## Elp3, Elongator complex protein 3 in Drosophila melanogaster

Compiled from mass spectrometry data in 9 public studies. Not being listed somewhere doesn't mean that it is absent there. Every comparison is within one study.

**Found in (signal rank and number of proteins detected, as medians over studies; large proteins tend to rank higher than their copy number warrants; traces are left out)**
• prepupa — rank 990 of 6900 (1 study)
• preblastoderm embryo extract — rank 930 of 2500 (1 study)
• larva — rank 2000 of 5100 (2 studies, 1200 to 2800)
• S2R+ cells — rank 2000 of 4200 (1 study)
• testis — rank 2500 of 5700 (1 study)
• head — rank 2800 of 5800 (2 studies, 2000 to 3500)

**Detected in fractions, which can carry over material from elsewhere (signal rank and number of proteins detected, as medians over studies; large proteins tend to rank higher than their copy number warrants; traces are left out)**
• S2 cells, lipid droplets — rank 1200 of 4100 (1 study)

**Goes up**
• dissected guts of adult female Drosophila melanogaster; P. entomophila infection (16 h) vs uninfected: 1.7-fold (n=5)